INPP1 – Inositol polyphosphate 1-phosphatase, Bos taurus

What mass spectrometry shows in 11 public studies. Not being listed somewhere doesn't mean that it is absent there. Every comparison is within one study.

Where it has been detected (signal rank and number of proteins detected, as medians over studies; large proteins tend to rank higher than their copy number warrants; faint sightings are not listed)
oocytes [rank 67 of 700 (2 studies, 45 to 89)]
embryo [rank 110 of 1700 (1 study)]
8-12 cell embryo [rank 190 of 1600 (1 study)]
4-6 cell embryo [rank 190 of 1600 (1 study)]
blastocyst [rank 420 of 2200 (2 studies, 380 to 470)]
vitreous humor [rank 770 of 1200 (1 study)]
peripheral blood lymphocytes [rank 1200 of 1900 (1 study)]
submandibular gland [rank 1600 of 3100 (1 study)]
kidney [rank 2500 of 5200 (1 study)]
myoblasts [rank 2700 of 4800 (1 study)]
anterior pituitary [rank 2500 of 3800 (1 study)]

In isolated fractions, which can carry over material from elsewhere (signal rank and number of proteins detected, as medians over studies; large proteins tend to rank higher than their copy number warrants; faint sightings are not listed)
vitreous humor, extracellular vesicles [rank 280 of 970 (1 study)]

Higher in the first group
primary bovine myoblast lines derived from skeletal muscle and expanded in culture | conventional differentiation medium vs undifferentiated myoblasts in myoblast medium | 1.9-fold (n=2)